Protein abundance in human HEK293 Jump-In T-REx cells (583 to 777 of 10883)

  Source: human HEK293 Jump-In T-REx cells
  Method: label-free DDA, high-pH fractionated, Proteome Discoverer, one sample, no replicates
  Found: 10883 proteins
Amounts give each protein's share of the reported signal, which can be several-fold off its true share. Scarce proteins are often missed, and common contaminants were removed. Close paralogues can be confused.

583. Bromodomain adjacent to zinc finger domain protein 1A (BAZ1A); 0.035%
584. Nuclear pore complex protein Nup155 (NUP155); 0.035%
585. Eukaryotic peptide chain release factor subunit 1 (ETF1); 0.035%
586. ATP-binding cassette sub-family F member 1 (ABCF1); 0.035%
587. Presequence protease, mitochondrial (PITRM1); 0.035%
588. Nicotinamide phosphoribosyltransferase (NAMPT); 0.035%
589. Sister chromatid cohesion protein PDS5 homolog A (PDS5A); 0.035%
590. Lon protease homolog, mitochondrial (LONP1); 0.035%
591. Helicase MOV-10 (MOV10); 0.035%
592. Cytochrome b-c1 complex subunit 1, mitochondrial (UQCRC1); 0.035%
593. RNA-binding protein 39 (RBM39); 0.035%
594. Catenin alpha-1 (CTNNA1); 0.035%
595. Cytochrome c oxidase subunit 4 isoform 1, mitochondrial (COX4I1); 0.035%
596. Splicing factor U2AF 65 kDa subunit (U2AF2); 0.035%
597. UDP-glucose:glycoprotein glucosyltransferase 1 (UGGT1); 0.034%
598. RRP12-like protein (RRP12); 0.034%
599. Eukaryotic translation initiation factor 2 subunit 2 (EIF2S2); 0.034%
600. Pyruvate dehydrogenase E1 component subunit alpha, somatic form, mitochondrial (PDHA1); 0.034%
601. Phosphopentomutase (PGM2); 0.034%
602. Ribosome biogenesis protein BRX1 homolog (BRIX1); 0.034%
603. DNA-directed RNA polymerase II subunit RPB2 (POLR2B); 0.034%
604. Dynamin-1-like protein (DNM1L); 0.034%
605. Glutamine amidotransferase-like class 1 domain-containing protein 3B, mitochondrial (C21orf33); 0.034%
606. Alpha-taxilin (TXLNA); 0.034%
607. E3 ubiquitin-protein ligase HECTD1 (HECTD1); 0.034%
608. Cytosol aminopeptidase (LAP3); 0.034%
609. 14-3-3 protein gamma (YWHAG); 0.034%
610. Kinesin-like protein KIF11 (KIF11); 0.034%
611. Annexin A11 (ANXA11); 0.034%
612. Serpin H1 (SERPINH1); 0.034%
613. Golgin subfamily B member 1 (GOLGB1); 0.034%
614. Glutamate dehydrogenase 1, mitochondrial (GLUD1); 0.033%
615. Lymphoid-specific helicase (HELLS); 0.033%
616. Sorting nexin-2 (SNX2); 0.033%
617. Dihydropyrimidinase-related protein 5 (DPYSL5); 0.033%
618. Ubiquitin carboxyl-terminal hydrolase 9X (USP9X); 0.033%
619. Nuclear pore complex protein Nup93 (NUP93); 0.033%
620. General vesicular transport factor p115 (USO1); 0.033%
621. Inositol-3-phosphate synthase 1 (ISYNA1); 0.033%
622. Zinc finger CCCH-type antiviral protein 1 (ZC3HAV1); 0.033%
623. Actin-related protein 2 (ACTR2); 0.033%
624. Proline-, glutamic acid- and leucine-rich protein 1 (PELP1); 0.033%
625. Importin-4 (IPO4); 0.033%
626. Small nuclear ribonucleoprotein Sm D3 (SNRPD3); 0.033%
627. Spermidine synthase (SRM); 0.033%
628. Transcription elongation factor SPT6 (SUPT6H); 0.033%
629. Exportin-5 (XPO5); 0.033%
630. Ubiquitin-associated protein 2-like (UBAP2L); 0.033%
631. Clathrin interactor 1 (CLINT1); 0.033%
632. SAP domain-containing ribonucleoprotein (SARNP); 0.032%
633. Phosphoglucomutase-1 (PGM1); 0.032%
634. Xaa-Pro aminopeptidase 1 (XPNPEP1); 0.032%
635. Acetyl-CoA carboxylase 1 (ACACA); 0.032%
636. Pre-mRNA-processing factor 6 (PRPF6); 0.032%
637. E3 ubiquitin-protein ligase CHIP (STUB1); 0.032%
638. Annexin A7 (ANXA7); 0.032%
639. Eukaryotic translation initiation factor 3 subunit H (EIF3H); 0.032%
640. Protein unc-45 homolog A (UNC45A); 0.032%
641. Zinc finger RNA-binding protein (ZFR); 0.032%
642. Probable ATP-dependent RNA helicase DDX20 (DDX20); 0.032%
643. Echinoderm microtubule-associated protein-like 4 (EML4); 0.032%
644. Cell cycle and apoptosis regulator protein 2 (CCAR2); 0.032%
645. Delta(3,5)-Delta(2,4)-dienoyl-CoA isomerase, mitochondrial (ECH1); 0.032%
646. SWI/SNF-related matrix-associated actin-dependent regulator of chromatin subfamily A member 5 (SMARCA5); 0.032%
647. Dystonin (DST); 0.032%
648. Cell division cycle 5-like protein (CDC5L); 0.032%
649. UV excision repair protein RAD23 homolog B (RAD23B); 0.032%
650. Adenylosuccinate lyase (ADSL); 0.032%
651. Fascin (FSCN1); 0.031%
652. Nucleolar protein 58 (NOP58); 0.031%
653. Ubiquitin-like modifier-activating enzyme 6 (UBA6); 0.031%
654. CD2-associated protein (CD2AP); 0.031%
655. Tryptophan--tRNA ligase, cytoplasmic (WARS1); 0.031%
656. Rab3 GTPase-activating protein catalytic subunit (RAB3GAP1); 0.031%
657. UTP--glucose-1-phosphate uridylyltransferase (UGP2); 0.031%
658. Basigin (BSG); 0.031%
659. pre-rRNA 2'-O-ribose RNA methyltransferase FTSJ3 (FTSJ3); 0.031%
660. Peptidyl-prolyl cis-trans isomerase FKBP10 (FKBP10); 0.031%
661. Aldo-keto reductase family 1 member A1 (AKR1A1); 0.031%
662. Serine/arginine-rich splicing factor 3 (SRSF3); 0.031%
663. Tyrosine-protein kinase CSK (CSK); 0.031%
664. Tubulin-folding cofactor B (TBCB); 0.031%
665. NADH-ubiquinone oxidoreductase 75 kDa subunit, mitochondrial (NDUFS1); 0.031%
666. GTPase-activating protein and VPS9 domain-containing protein 1 (GAPVD1); 0.031%
667. Insulin-like growth factor 2 mRNA-binding protein 3 (IGF2BP3); 0.031%
668. Serine--tRNA ligase, cytoplasmic (SARS1); 0.031%
669. Alpha-galactosidase A (GLA); 0.031%
670. Biliverdin reductase A (BLVRA); 0.031%
671. Shootin-1 (SHTN1); 0.031%
672. Ubiquitin-conjugating enzyme E2 N (UBE2N); 0.031%
673. ADP/ATP translocase 2 (SLC25A5); 0.031%
674. Proteasome subunit beta type-5 (PSMB5); 0.031%
675. Mini-chromosome maintenance complex-binding protein (MCMBP); 0.031%
676. Aminoacyl tRNA synthase complex-interacting multifunctional protein 1 (AIMP1); 0.03%
677. Death-inducer obliterator 1 (DIDO1); 0.03%
678. ATP-binding cassette sub-family F member 2 (ABCF2); 0.03%
679. Coatomer subunit gamma-1 (COPG1); 0.03%
680. Pyruvate dehydrogenase E1 component subunit beta, mitochondrial (PDHB); 0.03%
681. PC4 and SFRS1-interacting protein (PSIP1); 0.03%
682. Activator of 90 kDa heat shock protein ATPase homolog 1 (AHSA1); 0.03%
683. Phenylalanine--tRNA ligase alpha subunit (FARSA); 0.03%
684. Protein transport protein Sec31A (SEC31A); 0.03%
685. Band 4.1-like protein 2 (EPB41L2); 0.03%
686. Developmentally-regulated GTP-binding protein 1 (DRG1); 0.03%
687. Large ribosomal subunit protein eL30 (RPL30); 0.03%
688. Unconventional myosin-Ic (MYO1C); 0.03%
689. Electron transfer flavoprotein subunit alpha, mitochondrial (ETFA); 0.03%
690. Nuclear pore membrane glycoprotein 210 (NUP210); 0.03%
691. Endoplasmic reticulum resident protein 44 (ERP44); 0.03%
692. PDZ and LIM domain protein 1 (PDLIM1); 0.03%
693. Eukaryotic translation initiation factor 4 gamma 2 (EIF4G2); 0.03%
694. Cleavage and polyadenylation specificity factor subunit 6 (CPSF6); 0.03%
695. Drebrin (DBN1); 0.03%
696. Ubiquitin carboxyl-terminal hydrolase 7 (USP7); 0.03%
697. Calpain-2 catalytic subunit (CAPN2); 0.03%
698. AP-3 complex subunit delta-1 (AP3D1); 0.029%
699. Aldehyde dehydrogenase X, mitochondrial (ALDH1B1); 0.029%
700. Large ribosomal subunit protein eL43 (RPL37A); 0.029%
701. Protein transport protein Sec23A (SEC23A); 0.029%
702. Dihydrolipoyllysine-residue succinyltransferase component of 2-oxoglutarate dehydrogenase complex, mitochondrial (DLST); 0.029%
703. Tyrosine-protein phosphatase non-receptor type 11 (PTPN11); 0.029%
704. 26S proteasome non-ATPase regulatory subunit 6 (PSMD6); 0.029%
705. NSFL1 cofactor p47 (NSFL1C); 0.029%
706. Delta(14)-sterol reductase LBR (LBR); 0.029%
707. Elongator complex protein 1 (ELP1); 0.029%
708. Zinc finger protein 638 (ZNF638); 0.029%
709. WASH complex subunit 5 (WASHC5); 0.029%
710. PAT complex subunit CCDC47 (CCDC47); 0.029%
711. Nuclear pore complex protein Nup205 (NUP205); 0.029%
712. Arf-GAP domain and FG repeat-containing protein 1 (AGFG1); 0.029%
713. Transcription factor A, mitochondrial (TFAM); 0.029%
714. Thioredoxin domain-containing protein 5 (TXNDC5); 0.029%
715. Septin-7 (SEPTIN7); 0.029%
716. Putative RNA-binding protein Luc7-like 2 (LUC7L2); 0.029%
717. Zinc phosphodiesterase ELAC protein 2 (ELAC2); 0.029%
718. Large ribosomal subunit protein bL12m (MRPL12); 0.029%
719. Heterogeneous nuclear ribonucleoprotein U-like protein 2 (HNRNPUL2); 0.029%
720. Nuclear pore complex protein Nup214 (NUP214); 0.029%
721. Ubiquitin carboxyl-terminal hydrolase 14 (USP14); 0.028%
722. Cysteine and histidine-rich domain-containing protein 1 (CHORDC1); 0.028%
723. Large ribosomal subunit protein eL29 (RPL29); 0.028%
724. E3 ubiquitin-protein ligase UHRF1 (UHRF1); 0.028%
725. Serine/arginine-rich splicing factor 2 (SRSF2); 0.028%
726. Eukaryotic translation initiation factor 3 subunit F (EIF3F); 0.028%
727. Histone-binding protein RBBP4 (RBBP4); 0.028%
728. Protein SON (SON); 0.028%
729. Protein LSM14 homolog A (LSM14A); 0.028%
730. Adenosine kinase (ADK); 0.028%
731. DNA ligase 3 (LIG3); 0.028%
732. Chromatin target of PRMT1 protein (CHTOP); 0.028%
733. V-type proton ATPase catalytic subunit A (ATP6V1A); 0.028%
734. Chloride intracellular channel protein 4 (CLIC4); 0.028%
735. Reticulon-4 (RTN4); 0.028%
736. Cation-independent mannose-6-phosphate receptor (IGF2R); 0.028%
737. Tubulin alpha-1C chain (TUBA1C); 0.028%
738. Casein kinase II subunit alpha (CSNK2A1); 0.028%
739. Enhancer of mRNA-decapping protein 4 (EDC4); 0.028%
740. Adenylate kinase 2, mitochondrial (AK2); 0.028%
741. C-Jun-amino-terminal kinase-interacting protein 4 (SPAG9); 0.028%
742. Galectin-3-binding protein (LGALS3BP); 0.028%
743. SUMO-activating enzyme subunit 1 (SAE1); 0.028%
744. Alkyldihydroxyacetonephosphate synthase, peroxisomal (AGPS); 0.028%
745. Cyclin-dependent kinase 4 (CDK4); 0.028%
746. Glycogen debranching enzyme (AGL); 0.028%
747. Double-stranded RNA-binding protein Staufen homolog 1 (STAU1); 0.028%
748. Gem-associated protein 5 (GEMIN5); 0.028%
749. Proteasome subunit beta type-7 (PSMB7); 0.028%
750. HEAT repeat-containing protein 1 (HEATR1); 0.028%
751. Afadin (AFDN); 0.028%
752. Eukaryotic translation initiation factor 4B (EIF4B); 0.027%
753. Farnesyl pyrophosphate synthase (FDPS); 0.027%
754. Mitochondrial-processing peptidase subunit alpha (PMPCA); 0.027%
755. Programmed cell death protein 4 (PDCD4); 0.027%
756. Creatine kinase U-type, mitochondrial (CKMT1A); 0.027%
757. 3'-5' RNA helicase YTHDC2 (YTHDC2); 0.027%
758. Eukaryotic translation initiation factor 5 (EIF5); 0.027%
759. Protein SGT1 homolog (SUGT1); 0.027%
760. Stomatin-like protein 2, mitochondrial (STOML2); 0.027%
761. RNA-binding protein 25 (RBM25); 0.027%
762. Protein transport protein Sec16A (SEC16A); 0.027%
763. Protein HTATIP2 (HTATIP2); 0.027%
764. 26S proteasome non-ATPase regulatory subunit 13 (PSMD13); 0.027%
765. Signal transducer and activator of transcription 1-alpha/beta (STAT1); 0.027%
766. Probable rRNA-processing protein EBP2 (EBNA1BP2); 0.027%
767. UDP-N-acetylglucosamine--peptide N-acetylglucosaminyltransferase 110 kDa subunit (OGT); 0.027%
768. Tubulin-specific chaperone D (TBCD); 0.027%
769. Alcohol dehydrogenase class-3 (ADH5); 0.027%
770. Polymerase delta-interacting protein 3 (POLDIP3); 0.027%
771. Calponin-3 (CNN3); 0.027%
772. Exosome complex component 10 (EXOSC10); 0.027%
773. Amidophosphoribosyltransferase (PPAT); 0.027%
774. 3-ketoacyl-CoA thiolase, mitochondrial (ACAA2); 0.027%
775. Signal recognition particle subunit SRP54 (SRP54); 0.027%
776. MICOS complex subunit MIC19 (CHCHD3); 0.027%
777. 14-3-3 protein eta (YWHAH); 0.027%